== Glod5 (Glyoxalase domain-containing protein 5) in Mus musculus ==

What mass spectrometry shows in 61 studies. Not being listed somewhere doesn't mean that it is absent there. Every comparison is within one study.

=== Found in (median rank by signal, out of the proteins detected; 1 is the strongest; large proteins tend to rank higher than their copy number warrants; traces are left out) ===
jejunum; no. 350 of 4500 (4 studies, 140 to 930)
intestinal villus; no. 270 of 1000 (1 study)
intestine; no. 720 of 6000 (4 studies, 160 to 1400)
small intestine; no. 900 of 5200 (3 studies, 260 to 940)
small intestine epithelium; no. 920 of 4200 (2 studies, 900 to 930)
stomach; no. 1300 of 7700 (3 studies, 1300 to 5100)
urine; no. 900 of 2000 (1 study)
kidney; no. 1500 of 5100 (21 studies, middle half 1200 to 1800)
ileum; no. 1300 of 3800 (2 studies, 880 to 1700)
intestinal epithelial cells; no. 1900 of 7300 (1 study)
kidney cortex; no. 1000 of 1700 (1 study)
large intestine; no. 2100 of 7300 (1 study)
colon epithelial cells; no. 2300 of 7300 (2 studies, 1400 to 3200)
cecum; no. 2000 of 4200 (1 study)
distal colon; no. 2700 of 6000 (1 study)
glomerulus; no. 3000 of 6200 (4 studies, 1400 to 3600)
kidney tubules; no. 2900 of 6100 (2 studies, 2600 to 3300)
proximal colon; no. 3000 of 5900 (1 study)
colon; no. 3400 of 7500 (5 studies, 1100 to 4200)
gastric epithelial cells; no. 2700 of 4400 (1 study)
glomeruli; no. 5800 of 9700 (1 study)
Hepa 1-6 cells; no. 5400 of 7800 (1 study)
liver; no. 5700 of 8600 (3 studies, 2000 to 6500)

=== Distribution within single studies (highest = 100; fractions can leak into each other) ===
intestinal villus 100, intestinal crypt (Paneth cell-enriched) 16, intestinal smooth muscle 9
kidney 100, liver 18, brain 11
kidney 100, small intestine 93, stomach 85, large intestine 41

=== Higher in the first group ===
cultured Kras-driven mouse cancer cells (PMXS vector control line) | 24 h starvation vs untreated | 1.5x (n=3)
cecum of adult female C57BL/6J mice | germ-free vs conventional microbiota | 1.8x (n=7)
mini-gut organoids grown from mouse Lgr5+ intestinal stem cells in Matrigel | differentiated enterocyte-like state (Wnt inhibition with IWP-2) vs crypt-like state (Wnt stimulation with CHIR99021) | 32x (n=3)
mini-gut organoids grown in Matrigel from mouse Lgr5+ intestinal stem cells | differentiated (Wnt inhibition, IWP-2) vs crypt-like (Wnt stimulation, CHIR99021) | 33x (n=3)
kidney of C57BL/6J mice | 4 weeks vs 1 week of age | 10x (n=10)
lung of adult C57BL/6J mice | bleomycin (21 days) vs PBS, in wild type | 2x (n=3)

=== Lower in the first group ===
EpCAM+ colonic epithelial cells sorted from distal colon of C57BL/6 mice | wild-type C. rodentium-attached cells (6 dpi) vs uninfected | 5.4x (n=3)
EpCAM+ colonic epithelial cells sorted from distal colon of C57BL/6 mice | CRM12 C. rodentium-attached cells (6 dpi) vs uninfected | 3.8x (n=3)
EpCAM+ colonic epithelial cells sorted from distal colon of C57BL/6 mice | C. rodentium-attached vs non-attached cells, wild-type infection at 6 dpi | 1.6x (n=3)
EpCAM+ colonic epithelial cells sorted from distal colon of C57BL/6 mice | C. rodentium-attached vs non-attached cells, CRM12 infection at 6 dpi | 1.5x (n=3)
distal colon of mice | treated vs untreated | 1.5x (n=8)
duodenum of adult MCPT5WT x ST2f/f littermate control mice | Hpb infection (day 14) vs naive, in control mice | 2.6x (n=4)
duodenum of adult MCPT5Cre x ST2f/f mast cell ST2 conditional knockout mice | Hpb infection (day 14) vs naive, in mast cell ST2 cKO mice | 2.3x (n=4)
mouse Hepa1-6 hepatoma cells | 6-AN/Cys@ZIF-8 (24 h) vs untreated | 1.5x (n=4)
intestinal epithelial cells isolated from the colon of mice | wild-type Citrobacter rodentium infection vs uninfected | 2.5x (n=2)
kidney of adult mice | unilateral ureteral obstruction vs sham operation | 3.9x (n=5)
lung of adult C57BL/6J mice | Adh5 knockout vs wild type, both bleomycin-treated | 1.4x (n=3)
proximal colon of mice | treated vs untreated | 1.5x (n=8)

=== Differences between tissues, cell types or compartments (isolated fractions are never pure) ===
laser-capture microdissected regions of mouse small intestine | crypt region (Paneth cell-enriched) vs villi | 5.5x lower (n=3)
Mus musculus | villi vs crypts, both pair-fed | 3.2x higher (n=7)
Mus musculus | kidney vs brain | 8.9x higher (n=2)
Mus musculus nuclear extract | kidney vs liver, ZT4 | quantified only in Kidney ZT4 (n=3)
Mus musculus | Lgr5-high cells vs Lgr5-low cells | 2.7x lower (n=12)